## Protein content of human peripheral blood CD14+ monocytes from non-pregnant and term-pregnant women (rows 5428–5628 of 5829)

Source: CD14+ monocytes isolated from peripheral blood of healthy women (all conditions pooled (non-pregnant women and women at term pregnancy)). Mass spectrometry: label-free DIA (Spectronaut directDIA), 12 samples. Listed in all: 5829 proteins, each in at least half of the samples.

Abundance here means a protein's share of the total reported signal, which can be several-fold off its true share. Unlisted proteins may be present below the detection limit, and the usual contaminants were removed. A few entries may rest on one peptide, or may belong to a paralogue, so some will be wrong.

| Rank | Gene | Amount (ppm) | Seen in |
| --- | --- | --- | --- |
| 5428 | ZC3HAV1L | 0.28 | 12/12 |
| 5429 | NFIB | 0.28 | 8/12 |
| 5430 | ZER1 | 0.28 | 12/12 |
| 5431 | TMEM208 | 0.28 | 10/12 |
| 5432 | SYF2 | 0.28 | 12/12 |
| 5433 | PIGN | 0.27 | 10/12 |
| 5434 | PRORP | 0.27 | 12/12 |
| 5435 | CFLAR | 0.27 | 12/12 |
| 5436 | TLR6 | 0.27 | 12/12 |
| 5437 | IPO13 | 0.27 | 10/12 |
| 5438 | MED6 | 0.27 | 9/12 |
| 5439 | ZNF384 | 0.27 | 12/12 |
| 5440 | NSD3 | 0.27 | 11/12 |
| 5441 | TBC1D22B | 0.27 | 11/12 |
| 5442 | EZH2 | 0.27 | 12/12 |
| 5443 | RAD1 | 0.27 | 12/12 |
| 5444 | RIOK2 | 0.27 | 11/12 |
| 5445 | PNPLA8 | 0.27 | 12/12 |
| 5446 | RNASE7 | 0.27 | 8/12 |
| 5447 | SESTD1 | 0.27 | 12/12 |
| 5448 | RPL39/RPL39P5 | 0.27 | 6/12 |
| 5449 | NID1 | 0.27 | 11/12 |
| 5450 | ORM2 | 0.27 | 7/12 |
| 5451 | DENND4C | 0.27 | 12/12 |
| 5452 | YAF2 | 0.26 | 11/12 |
| 5453 | LRG1 | 0.26 | 6/12 |
| 5454 | DPH2 | 0.26 | 11/12 |
| 5455 | HECA | 0.26 | 12/12 |
| 5456 | ACBD6 | 0.26 | 11/12 |
| 5457 | CEP41 | 0.26 | 11/12 |
| 5458 | HMGCS1 | 0.26 | 11/12 |
| 5459 | TNFSF13B | 0.26 | 11/12 |
| 5460 | C1GALT1C1 | 0.26 | 6/12 |
| 5461 | MKNK1 | 0.26 | 11/12 |
| 5462 | RDH13 | 0.26 | 12/12 |
| 5463 | ARID4A | 0.26 | 11/12 |
| 5464 | FAM118B | 0.26 | 11/12 |
| 5465 | THOP1 | 0.25 | 11/12 |
| 5466 | HMGN5 | 0.25 | 11/12 |
| 5467 | RSBN1L | 0.25 | 10/12 |
| 5468 | FBXO30 | 0.25 | 12/12 |
| 5469 | KDM8 | 0.25 | 10/12 |
| 5470 | BLTP2 | 0.25 | 11/12 |
| 5471 | MPP7 | 0.25 | 12/12 |
| 5472 | RIPK2 | 0.25 | 7/12 |
| 5473 | CTIF | 0.25 | 12/12 |
| 5474 | ATG101 | 0.25 | 11/12 |
| 5475 | CEP170 | 0.25 | 10/12 |
| 5476 | AFG2A | 0.25 | 8/12 |
| 5477 | MAF1 | 0.24 | 8/12 |
| 5478 | KHNYN | 0.24 | 11/12 |
| 5479 | MYL6B | 0.24 | 11/12 |
| 5480 | TMOD2 | 0.24 | 9/12 |
| 5481 | ZFYVE19 | 0.24 | 12/12 |
| 5482 | SLURP2 | 0.24 | 9/12 |
| 5483 | AMY1B/AMY1C/AMY1A | 0.24 | 9/12 |
| 5484 | PRCC | 0.24 | 10/12 |
| 5485 | RNF121 | 0.24 | 9/12 |
| 5486 | TOMM40L | 0.24 | 10/12 |
| 5487 | S100B | 0.24 | 11/12 |
| 5488 | RRP7A | 0.24 | 8/12 |
| 5489 | RINL | 0.24 | 12/12 |
| 5490 | LIPT1 | 0.24 | 8/12 |
| 5491 | IKBKE | 0.24 | 10/12 |
| 5492 | DMAC1 | 0.24 | 9/12 |
| 5493 | TXNDC15 | 0.23 | 10/12 |
| 5494 | ADGRG3 | 0.23 | 7/12 |
| 5495 | GDPD3 | 0.23 | 11/12 |
| 5496 | MED30 | 0.23 | 8/12 |
| 5497 | ALOX15B | 0.23 | 11/12 |
| 5498 | KPNA2 | 0.23 | 11/12 |
| 5499 | TRMT13 | 0.23 | 11/12 |
| 5500 | DGKG | 0.23 | 12/12 |
| 5501 | PCM1 | 0.23 | 6/12 |
| 5502 | CENPH | 0.23 | 12/12 |
| 5503 | SBNO1 | 0.23 | 11/12 |
| 5504 | NFRKB | 0.23 | 12/12 |
| 5505 | EXOG | 0.23 | 12/12 |
| 5506 | RING1 | 0.22 | 12/12 |
| 5507 | CHMP4BP1 | 0.22 | 10/12 |
| 5508 | WDR6 | 0.22 | 12/12 |
| 5509 | CCNYL1 | 0.22 | 11/12 |
| 5510 | C5AR2 | 0.22 | 11/12 |
| 5511 | BTN2A1 | 0.22 | 11/12 |
| 5512 | MRPL9 | 0.22 | 12/12 |
| 5513 | AP5B1 | 0.22 | 11/12 |
| 5514 | SPECC1L | 0.22 | 9/12 |
| 5515 | ATXN2 | 0.21 | 12/12 |
| 5516 | PIGX | 0.21 | 11/12 |
| 5517 | MRPL33 | 0.21 | 12/12 |
| 5518 | SCML2 | 0.21 | 12/12 |
| 5519 | C6orf89 | 0.21 | 12/12 |
| 5520 | RBBP6 | 0.21 | 10/12 |
| 5521 | TAFAZZIN | 0.21 | 12/12 |
| 5522 | CXCR1 | 0.21 | 9/12 |
| 5523 | ING1 | 0.21 | 11/12 |
| 5524 | GPR180 | 0.21 | 11/12 |
| 5525 | RBM33 | 0.21 | 11/12 |
| 5526 | PMS2 | 0.21 | 12/12 |
| 5527 | KATNB1 | 0.21 | 12/12 |
| 5528 | STARD5 | 0.21 | 12/12 |
| 5529 | DYNLT3 | 0.21 | 11/12 |
| 5530 | KCTD10 | 0.2 | 11/12 |
| 5531 | SLC25A44 | 0.2 | 12/12 |
| 5532 | DTX2 | 0.2 | 10/12 |
| 5533 | CPEB4 | 0.2 | 12/12 |
| 5534 | NOSIP | 0.2 | 11/12 |
| 5535 | TMEM128 | 0.2 | 8/12 |
| 5536 | SLC7A6 | 0.2 | 12/12 |
| 5537 | CCDC50 | 0.2 | 11/12 |
| 5538 | ITGB7 | 0.2 | 12/12 |
| 5539 | DNAJB2 | 0.19 | 12/12 |
| 5540 | ESAM | 0.19 | 10/12 |
| 5541 | INPP5A | 0.19 | 12/12 |
| 5542 | RNFT1 | 0.19 | 11/12 |
| 5543 | TRNAU1AP | 0.19 | 11/12 |
| 5544 | RIDA | 0.19 | 9/12 |
| 5545 | ACAD10 | 0.19 | 12/12 |
| 5546 | PUS7 | 0.18 | 9/12 |
| 5547 | FAM111A | 0.18 | 12/12 |
| 5548 | REPIN1 | 0.18 | 12/12 |
| 5549 | CAMLG | 0.18 | 11/12 |
| 5550 | FAM76A | 0.18 | 7/12 |
| 5551 | RREB1 | 0.18 | 11/12 |
| 5552 | DCP1A | 0.18 | 12/12 |
| 5553 | FAM98C | 0.18 | 8/12 |
| 5554 | GANC | 0.18 | 12/12 |
| 5555 | CEACAM4 | 0.18 | 11/12 |
| 5556 | DEPDC5 | 0.18 | 12/12 |
| 5557 | MTHFD1L | 0.18 | 9/12 |
| 5558 | DDX52 | 0.18 | 12/12 |
| 5559 | PRR12 | 0.18 | 12/12 |
| 5560 | RC3H1/RC3H2 | 0.17 | 11/12 |
| 5561 | TAF10 | 0.17 | 10/12 |
| 5562 | TSPAN31 | 0.17 | 7/12 |
| 5563 | LIG1 | 0.17 | 10/12 |
| 5564 | SPR | 0.17 | 12/12 |
| 5565 | FKBP7 | 0.17 | 10/12 |
| 5566 | PLEKHM2 | 0.17 | 12/12 |
| 5567 | C3AR1 | 0.17 | 10/12 |
| 5568 | DPH5 | 0.17 | 9/12 |
| 5569 | DMKN | 0.17 | 10/12 |
| 5570 | TLR5 | 0.17 | 10/12 |
| 5571 | RAB11A | 0.16 | 10/12 |
| 5572 | DHX40 | 0.16 | 10/12 |
| 5573 | TTF2 | 0.16 | 11/12 |
| 5574 | NOMO3/NOMO2 | 0.16 | 9/12 |
| 5575 | NFS1 | 0.16 | 7/12 |
| 5576 | C5orf22 | 0.16 | 11/12 |
| 5577 | CASKIN2 | 0.16 | 7/12 |
| 5578 | PCNT | 0.16 | 11/12 |
| 5579 | PAG1 | 0.16 | 11/12 |
| 5580 | PIKFYVE | 0.16 | 11/12 |
| 5581 | KMT2C | 0.16 | 10/12 |
| 5582 | LAGE3 | 0.16 | 10/12 |
| 5583 | LACC1 | 0.16 | 12/12 |
| 5584 | MCM3AP | 0.16 | 11/12 |
| 5585 | SMUG1 | 0.16 | 11/12 |
| 5586 | AP4M1 | 0.16 | 12/12 |
| 5587 | ASB1 | 0.16 | 12/12 |
| 5588 | ZNF143 | 0.15 | 12/12 |
| 5589 | E2F3 | 0.15 | 11/12 |
| 5590 | SCAF11 | 0.15 | 9/12 |
| 5591 | CACTIN | 0.15 | 12/12 |
| 5592 | ATP5MC1/ATP5MC3/ATP5MC2 | 0.15 | 7/12 |
| 5593 | VPS13A | 0.15 | 10/12 |
| 5594 | PHF20L1 | 0.15 | 10/12 |
| 5595 | ZNF451 | 0.15 | 9/12 |
| 5596 | FLYWCH2 | 0.15 | 9/12 |
| 5597 | SLAIN2 | 0.15 | 9/12 |
| 5598 | THAP12 | 0.15 | 12/12 |
| 5599 | MADD | 0.15 | 9/12 |
| 5600 | F8A1 | 0.15 | 10/12 |
| 5601 | PRKAG2 | 0.15 | 7/12 |
| 5602 | IGHE | 0.15 | 8/12 |
| 5603 | RSRC2 | 0.15 | 10/12 |
| 5604 | ZNF524 | 0.15 | 12/12 |
| 5605 | HERC2 | 0.15 | 12/12 |
| 5606 | NCAPD3 | 0.14 | 12/12 |
| 5607 | SETMAR | 0.14 | 10/12 |
| 5608 | HSBP1 | 0.14 | 9/12 |
| 5609 | ERICH1 | 0.14 | 10/12 |
| 5610 | PPM1M | 0.14 | 10/12 |
| 5611 | AZI2 | 0.14 | 9/12 |
| 5612 | SMIM11 | 0.14 | 8/12 |
| 5613 | PHF23 | 0.14 | 9/12 |
| 5614 | MARF1 | 0.14 | 9/12 |
| 5615 | ZNF516 | 0.13 | 11/12 |
| 5616 | MPPE1 | 0.13 | 12/12 |
| 5617 | LMTK2 | 0.13 | 10/12 |
| 5618 | PDRG1 | 0.13 | 12/12 |
| 5619 | CEP120 | 0.13 | 10/12 |
| 5620 | BTG2 | 0.13 | 8/12 |
| 5621 | BPIFA1 | 0.13 | 9/12 |
| 5622 | HAX1 | 0.13 | 9/12 |
| 5623 | CCDC43 | 0.13 | 7/12 |
| 5624 | SLC25A16 | 0.13 | 11/12 |
| 5625 | SLC41A3 | 0.13 | 11/12 |
| 5626 | SERPINF2 | 0.13 | 8/12 |
| 5627 | MALSU1 | 0.12 | 11/12 |
| 5628 | AREL1 | 0.12 | 10/12 |